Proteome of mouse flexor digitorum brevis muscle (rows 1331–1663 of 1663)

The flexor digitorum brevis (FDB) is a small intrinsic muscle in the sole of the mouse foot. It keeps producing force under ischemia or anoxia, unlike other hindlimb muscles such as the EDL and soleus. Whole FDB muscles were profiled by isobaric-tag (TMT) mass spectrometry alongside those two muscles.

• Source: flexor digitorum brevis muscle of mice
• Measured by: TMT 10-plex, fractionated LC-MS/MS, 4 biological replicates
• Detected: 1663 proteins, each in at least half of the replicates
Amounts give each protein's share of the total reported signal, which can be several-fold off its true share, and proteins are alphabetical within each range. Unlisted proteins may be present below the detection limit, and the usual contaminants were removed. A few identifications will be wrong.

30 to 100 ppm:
• Aco1 – Cytoplasmic aconitate hydratase
• Actr1b – Beta-centractin
• Add3 – Gamma-adducin
• Alad – Delta-aminolevulinic acid dehydratase
• Aldh1a7 – Aldehyde dehydrogenase, cytosolic 1
• Alpk3 – Alpha-protein kinase 3
• Anpep – Aminopeptidase N
• Arf5 – ADP-ribosylation factor 5
• Arpp19 – cAMP-regulated phosphoprotein 19
• As3mt – Arsenite methyltransferase
• Atp6v1b2 – V-type proton ATPase subunit B, brain isoform
• Atp6v1f – V-type proton ATPase subunit F
• Blvra – Biliverdin reductase A
• Bphl – Serine hydrolase BPHL
• Bzw1 – eIF5-mimic protein 2
• Cacnb1 – Voltage-dependent L-type calcium channel subunit beta-1
• Cavin3 – Caveolae-associated protein 3
• Cfi – Complement factor I
• Clic4 – Chloride intracellular channel protein 4
• Cobl – Protein cordon-bleu
• Cops4 – COP9 signalosome complex subunit 4
• Cops7a – COP9 signalosome complex subunit 7a
• Coq3 – Ubiquinone biosynthesis O-methyltransferase, mitochondrial
• Creld1 – Protein disulfide isomerase Creld1
• Crkl – Crk-like protein
• Cryz – Quinone oxidoreductase
• Cul2 – Cullin-2
• Cul4a – Cullin-4A
• Cyfip2 – Cytoplasmic FMR1-interacting protein 2
• Dbt – Lipoamide acyltransferase component of branched-chain alpha-keto acid dehydrogenase complex, mitochondrial
• Diablo – Diablo IAP-binding mitochondrial protein
• Dusp23 – Dual specificity protein phosphatase 23
• Ehbp1l1 – EH domain-binding protein 1-like protein 1
• Eif1a – Eukaryotic translation initiation factor 1A
• Eif3e – Eukaryotic translation initiation factor 3 subunit E
• Eif3k – Eukaryotic translation initiation factor 3 subunit K
• Eif5 – Eukaryotic translation initiation factor 5
• Emc1 – ER membrane protein complex subunit 1
• Emc7 – Endoplasmic reticulum membrane protein complex subunit 7
• Fahd2a – Oxaloacetate tautomerase Fahd2a, mitochondrial
• Fam210a – Protein FAM210A
• Fbp2 – Fructose-1,6-bisphosphatase isozyme 2
• Fxn – Frataxin, mitochondrial
• Gcdh – Glutaryl-CoA dehydrogenase, mitochondrial
• Gnb2 – Guanine nucleotide-binding protein G(I)/G(S)/G(T) subunit beta-2
• Gpx1 – Glutathione peroxidase 1
• Hbb-b2 – Hemoglobin subunit beta-2
• Impdh2 – Inosine-5'-monophosphate dehydrogenase 2
• Limch1 – LIM and calponin homology domains-containing protein 1
• Mapk9 – Mitogen-activated protein kinase 9
• Mecp2 – Methyl-CpG-binding protein 2
• Mecr – Enoyl-[acyl-carrier-protein] reductase, mitochondrial
• Mettl26 – Methyltransferase-like 26
• Msrb3 – Methionine-R-sulfoxide reductase B3, mitochondrial
• Mtfp1 – Mitochondrial fission process protein 1
• Myh10 – Myosin-10
• Myh7b – Myosin-7B
• Myof – Myoferlin
• Naa15 – N-alpha-acetyltransferase 15, NatA auxiliary subunit
• Ndufb6 – NADH dehydrogenase [ubiquinone] 1 beta subcomplex subunit 6
• Nenf – Neudesin
• Nqo2 – Ribosyldihydronicotinamide dehydrogenase [quinone]
• Nsf – Vesicle-fusing ATPase
• Nub1 – NEDD8 ultimate buster 1
• Plin3 – Perilipin-3
• Pmpcb – Mitochondrial-processing peptidase subunit beta
• Ppid – Peptidyl-prolyl cis-trans isomerase D
• Prkag1 – 5'-AMP-activated protein kinase subunit gamma-1
• Prkcq – Protein kinase C theta type
• Psmd5 – 26S proteasome non-ATPase regulatory subunit 5
• Rab8a – Ras-related protein Rab-8A
• Rmdn1 – Regulator of microtubule dynamics protein 1
• Rps17 – Small ribosomal subunit protein eS17
• Rtn3 – Reticulon-3
• Rtn4ip1 – NAD(P)H oxidoreductase RTN4IP1, mitochondrial
• Ruvbl2 – RuvB-like 2
• Serpina3m – Serine protease inhibitor A3M
• Slirp – SRA stem-loop-interacting RNA-binding protein, mitochondrial
• Spart – Spartin
• Srsf4 – Serine/arginine-rich splicing factor 4
• Stxbp6 – Syntaxin-binding protein 6
• Sult1a1 – Sulfotransferase 1A1
• Tars3 – Threonine--tRNA ligase 2, cytoplasmic
• Timm10 – Mitochondrial import inner membrane translocase subunit Tim10
• Tmem38b – Trimeric intracellular cation channel type B
• Tomm20 – Mitochondrial import receptor subunit TOM20 homolog
• Vbp1 – Prefoldin subunit 3

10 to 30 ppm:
• Acad10 – Acyl-CoA dehydrogenase family member 10
• Acad11 – Acyl-CoA dehydrogenase family member 11
• Acadsb – Short/branched chain specific acyl-CoA dehydrogenase, mitochondrial
• Acp6 – Lysophosphatidic acid phosphatase type 6
• Acsl6 – Long-chain-fatty-acid--CoA ligase 6
• Acss1 – Acetyl-coenzyme A synthetase 2-like, mitochondrial
• Actr1a – Alpha-centractin
• Adprh – ADP-ribosylhydrolase ARH1
• Ago2 – Protein argonaute-2
• Ahsa1 – Activator of 90 kDa heat shock protein ATPase homolog 1
• Akap1 – A-kinase anchor protein 1, mitochondrial
• Akap12 – A-kinase anchor protein 12
• Aldh5a1 – Succinate-semialdehyde dehydrogenase, mitochondrial
• Anp32b – Acidic leucine-rich nuclear phosphoprotein 32 family member B
• Apex1 – DNA repair nuclease/redox regulator APEX1
• Apip – Methylthioribulose-1-phosphate dehydratase
• Apoc3 – Apolipoprotein C-III
• Appl2 – DCC-interacting protein 13-beta
• Arfgap1 – ADP-ribosylation factor GTPase-activating protein 1
• Bpnt1 – 3'(2'),5'-bisphosphate nucleotidase 1
• Bub3 – Mitotic checkpoint protein BUB3
• Camk1d – Calcium/calmodulin-dependent protein kinase type 1D
• Camk2a – Calcium/calmodulin-dependent protein kinase type II subunit alpha
• Cbr2 – Carbonyl reductase [NADPH] 2
• Celf2 – CUGBP Elav-like family member 2
• Cenpv – Centromere protein V
• Clic5 – Chloride intracellular channel protein 5
• Cnn2 – Calponin-2
• Cnn3 – Calponin-3
• Col28a1 – Collagen alpha-1(XXVIII) chain
• Copb1 – Coatomer subunit beta
• Cops6 – COP9 signalosome complex subunit 6
• Coro1b – Coronin-1B
• Cox6a2 – Cytochrome c oxidase subunit 6A2, mitochondrial
• Csnk2a1 – Casein kinase II subunit alpha
• Ctbp2 – C-terminal-binding protein 2
• Ctsa – Lysosomal protective protein
• Ctsc – Dipeptidyl peptidase 1
• Cyb5b – Cytochrome b5 type B
• Cyrib – CYFIP-related Rac1 interactor B
• Dbnl – Drebrin-like protein
• Dglucy – D-glutamate cyclase, mitochondrial
• Dhx15 – ATP-dependent RNA helicase DHX15
• Dhx9 – ATP-dependent RNA helicase A
• Dnajc11 – DnaJ homolog subfamily C member 11
• Dusp3 – Dual specificity protein phosphatase 3
• Dynll1 – Dynein light chain 1, cytoplasmic
• Dynlrb1 – Dynein light chain roadblock-type 1
• E0CYV9 – Uncharacterized protein C4orf54 homolog
• Ecm1 – Extracellular matrix protein 1
• Ecsit – Evolutionarily conserved signaling intermediate in Toll pathway, mitochondrial
• Eif2a – Eukaryotic translation initiation factor 2A
• Eif2s1 – Eukaryotic translation initiation factor 2 subunit 1
• Eif3f – Eukaryotic translation initiation factor 3 subunit F
• Eif4a3 – Eukaryotic initiation factor 4A-III
• Eif4e – Eukaryotic translation initiation factor 4E
• Endog – Endonuclease G, mitochondrial
• Erlin2 – Erlin-2
• Erp44 – Endoplasmic reticulum resident protein 44
• Ethe1 – Persulfide dioxygenase ETHE1, mitochondrial
• Fahd1 – Oxaloacetate tautomerase FAHD1, mitochondrial
• Farsb – Phenylalanine--tRNA ligase beta subunit
• Flot1 – Flotillin-1
• Fsd2 – Fibronectin type III and SPRY domain-containing protein 2
• Fyco1 – FYVE and coiled-coil domain-containing protein 1
• G3bp2 – Ras GTPase-activating protein-binding protein 2
• Ganab – Neutral alpha-glucosidase AB
• Gda – Guanine deaminase
• Get3 – ATPase GET3
• Gls – Glutaminase kidney isoform, mitochondrial
• Gna11 – Guanine nucleotide-binding protein subunit alpha-11
• Gnb1 – Guanine nucleotide-binding protein G(I)/G(S)/G(T) subunit beta-1
• Gphn – Gephyrin
• Gpt – Alanine aminotransferase 1
• H2ax – Histone H2AX
• Hdhd5 – Haloacid dehalogenase-like hydrolase domain-containing 5
• Hist1h2bp – Histone H2B type 1-P
• Hmga1 – High mobility group protein HMG-I/HMG-Y
• Hnrnpa0 – Heterogeneous nuclear ribonucleoprotein A0
• Hnrnpab – Heterogeneous nuclear ribonucleoprotein A/B
• Hspa12b – Heat shock 70 kDa protein 12B
• Hspbp1 – Hsp70-binding protein 1
• Huwe1 – E3 ubiquitin-protein ligase HUWE1
• Iars1 – Isoleucine--tRNA ligase, cytoplasmic
• Iba57 – Iron-sulfur cluster assembly factor IBA57, mitochondrial
• Ighg1 – Ig gamma-1 chain C region, membrane-bound form
• Il1rap – Interleukin-1 receptor accessory protein
• Ilf2 – Interleukin enhancer-binding factor 2
• Isca1 – Iron-sulfur cluster assembly 1 homolog, mitochondrial
• Itgb4 – Integrin beta-4
• Kif1b – Kinesin-like protein KIF1B
• Kpna4 – Importin subunit alpha-3
• Kyat3 – Kynurenine--oxoglutarate transaminase 3
• Lims2 – LIM and senescent cell antigen-like-containing domain protein 2
• Lrrc20 – Leucine-rich repeat-containing protein 20
• Lrrc47 – Leucine-rich repeat-containing protein 47
• Luc7l2 – Putative RNA-binding protein Luc7-like 2
• Map2k2 – Dual specificity mitogen-activated protein kinase kinase 2
• Map7d1 – MAP7 domain-containing protein 1
• Mapk1 – Mitogen-activated protein kinase 1
• Mapre1 – Microtubule-associated protein RP/EB family member 1
• Mars1 – Methionine--tRNA ligase, cytoplasmic
• Mbnl2 – Muscleblind-like protein 2
• Memo1 – Protein MEMO1
• Mgll – Monoglyceride lipase
• Mlf1 – Myeloid leukemia factor 1
• Mri1 – Methylthioribose-1-phosphate isomerase
• Mrpl1 – Large ribosomal subunit protein uL1m
• Mrpl11 – Large ribosomal subunit protein uL11m
• Mrpl28 – Large ribosomal subunit protein bL28m
• Mrps22 – Small ribosomal subunit protein mS22
• Mrps23 – Small ribosomal subunit protein mS23
• Mrps30 – Large ribosomal subunit protein mL65
• Msi2 – RNA-binding protein Musashi homolog 2
• Mt1 – Metallothionein-1
• Mt2 – Metallothionein-2
• Mydgf – Myeloid-derived growth factor
• Myl10 – Myosin regulatory light chain 10
• Myl12b – Myosin regulatory light chain 12B
• Nae1 – NEDD8-activating enzyme E1 regulatory subunit
• Naxd – ATP-dependent (S)-NAD(P)H-hydrate dehydratase
• Ndufaf2 – NADH dehydrogenase [ubiquinone] 1 alpha subcomplex assembly factor 2
• Nfia – Nuclear factor 1 A-type
• Nfic – Nuclear factor 1 C-type
• Nmt1 – Glycylpeptide N-tetradecanoyltransferase 1
• Nt5c – 5'(3')-deoxyribonucleotidase, cytosolic type
• Nudc – Nuclear migration protein nudC
• Orm1 – Alpha-1-acid glycoprotein 1
• Pank4 – 4'-phosphopantetheine phosphatase
• Pdia4 – Protein disulfide-isomerase A4
• Pdk1 – [Pyruvate dehydrogenase (acetyl-transferring)] kinase isozyme 1, mitochondrial
• Pfdn5 – Prefoldin subunit 5
• Pgam5 – Serine/threonine-protein phosphatase PGAM5, mitochondrial
• Pon3 – Serum paraoxonase/lactonase 3
• Ppp2r5c – Serine/threonine-protein phosphatase 2A 56 kDa regulatory subunit gamma isoform
• Ppp3cb – Serine/threonine-protein phosphatase 2B catalytic subunit beta isoform
• Ppp6c – Serine/threonine-protein phosphatase 6 catalytic subunit
• Prkaa2 – 5'-AMP-activated protein kinase catalytic subunit alpha-2
• Prkacb – cAMP-dependent protein kinase catalytic subunit beta
• Prkcsh – Glucosidase 2 subunit beta
• Prorsd1 – Prolyl-tRNA synthetase associated domain-containing protein 1
• Prpf8 – Pre-mRNA-processing-splicing factor 8
• Psmb3 – Proteasome subunit beta type-3
• Psme1 – Proteasome activator complex subunit 1
• Ptpa – Serine/threonine-protein phosphatase 2A activator
• Q8VE95 – UPF0598 protein C8orf82 homolog
• Rab12 – Ras-related protein Rab-12
• Rab35 – Ras-related protein Rab-35
• Rcn2 – Reticulocalbin-2
• Rcn3 – Reticulocalbin-3
• Rhog – Rho-related GTP-binding protein RhoG
• Rpl15 – Large ribosomal subunit protein eL15
• Rras2 – Ras-related protein R-Ras2
• Rtn4 – Reticulon-4
• S100a9 – Protein S100-A9
• Sbds – Ribosome maturation protein SBDS
• Sbspon – Somatomedin-B and thrombospondin type-1 domain-containing protein
• Selenot – Thioredoxin reductase-like selenoprotein T
• Sgta – Small glutamine-rich tetratricopeptide repeat-containing protein alpha
• Slc27a1 – Long-chain fatty acid transport protein 1
• Smtn – Smoothelin
• Snrpa – U1 small nuclear ribonucleoprotein A
• Snu13 – NHP2-like protein 1
• Spag9 – C-Jun-amino-terminal kinase-interacting protein 4
• Sqstm1 – Sequestosome-1
• Srp54 – Signal recognition particle subunit SRP54
• Srpra – Signal recognition particle receptor subunit alpha
• Srprb – Signal recognition particle receptor subunit beta
• Stat3 – Signal transducer and activator of transcription 3
• Stk38 – Serine/threonine-protein kinase 38
• Stt3b – Dolichyl-diphosphooligosaccharide--protein glycosyltransferase subunit STT3B
• Stx12 – Syntaxin-12
• Tceal5 – Transcription elongation factor A protein-like 5
• Tcof1 – Treacle protein
• Tma7 – Translation machinery-associated protein 7
• Tmem43 – Transmembrane protein 43
• Tmem65 – Transmembrane protein 65
• Tmod3 – Tropomodulin-3
• Tnpo1 – Transportin-1
• Tomm40 – Mitochondrial import receptor subunit TOM40 homolog
• Trim16 – Tripartite motif-containing protein 16
• Trim54 – Tripartite motif-containing protein 54
• Trnt1 – CCA tRNA nucleotidyltransferase 1, mitochondrial
• Tst – Thiosulfate sulfurtransferase
• Txndc17 – Thioredoxin domain-containing protein 17
• Uap1l1 – UDP-N-acetylhexosamine pyrophosphorylase-like protein 1
• Uba3 – NEDD8-activating enzyme E1 catalytic subunit
• Ube2g1 – Ubiquitin-conjugating enzyme E2 G1
• Ube2v2 – Ubiquitin-conjugating enzyme E2 variant 2
• Ubr4 – E3 ubiquitin-protein ligase UBR4
• Ubxn1 – UBX domain-containing protein 1
• Ubxn4 – UBX domain-containing protein 4
• Usp4 – Ubiquitin carboxyl-terminal hydrolase 4
• Usp47 – Ubiquitin carboxyl-terminal hydrolase 47
• Vps26a – Vacuolar protein sorting-associated protein 26A
• Wdfy1 – WD repeat and FYVE domain-containing protein 1
• Ybx3 – Y-box-binding protein 3

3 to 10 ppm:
• Abcb8 – Mitochondrial potassium channel ATP-binding subunit
• Ap2b1 – AP-2 complex subunit beta
• Appl1 – DCC-interacting protein 13-alpha
• Atpaf1 – ATP synthase mitochondrial F1 complex assembly factor 1
• Bag6 – Large proline-rich protein BAG6
• Bckdk – Branched-chain alpha-ketoacid dehydrogenase kinase
• Cbr3 – Carbonyl reductase [NADPH] 3
• Cluh – Clustered mitochondria protein homolog
• Ddah1 – N(G),N(G)-dimethylarginine dimethylaminohydrolase 1
• Dnaja1 – DnaJ homolog subfamily A member 1
• Dnajb2 – DnaJ homolog subfamily B member 2
• Dusp29 – Dual specificity phosphatase 29
• Fhod1 – FH1/FH2 domain-containing protein 1
• Gstz1 – Maleylacetoacetate isomerase
• Hspa1a – Heat shock 70 kDa protein 1A
• Hspa2 – Heat shock-related 70 kDa protein 2
• Hsph1 – Heat shock protein 105 kDa
• Lcp1 – Plastin-2
• Lgalsl – Galectin-related protein
• Lnpep – Leucyl-cystinyl aminopeptidase
• Lrrc39 – Leucine-rich repeat-containing protein 39
• Mrpl58 – Large ribosomal subunit protein mL62
• Msra – Mitochondrial peptide methionine sulfoxide reductase
• Mtdh – Protein LYRIC
• Nceh1 – Neutral cholesterol ester hydrolase 1
• Ndufaf1 – Complex I intermediate-associated protein 30, mitochondrial
• Nop56 – Nucleolar protein 56
• Perm1 – PGC-1 and ERR-induced regulator in muscle protein 1
• Pgm3 – Phosphoacetylglucosamine mutase
• Plec – Plectin
• Plin1 – Perilipin-1
• Ppp1r12a – Protein phosphatase 1 regulatory subunit 12A
• Ppp1r12c – Protein phosphatase 1 regulatory subunit 12C
• Ptgr3 – Prostaglandin reductase-3
• Rab3a – Ras-related protein Rab-3A
• Rabggta – Geranylgeranyl transferase type-2 subunit alpha
• Rbbp9 – Serine hydrolase RBBP9
• Septin8 – Septin-8
• Serpina3n – Serine protease inhibitor A3N
• Snrpd3 – Small nuclear ribonucleoprotein Sm D3
• Tmx3 – Protein disulfide-isomerase TMX3
• Tom1l2 – TOM1-like protein 2
• Uba52 – Ubiquitin-ribosomal protein eL40 fusion protein
• Uqcc2 – Ubiquinol-cytochrome c reductase complex assembly factor 2
• Ybx1 – Y-box-binding protein 1

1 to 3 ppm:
• Acp1 – Low molecular weight phosphotyrosine protein phosphatase
• Hspa1b – Heat shock 70 kDa protein 1B
• Inhca – Inhibitor of carbonic anhydrase
• Lsm2 – U6 snRNA-associated Sm-like protein LSm2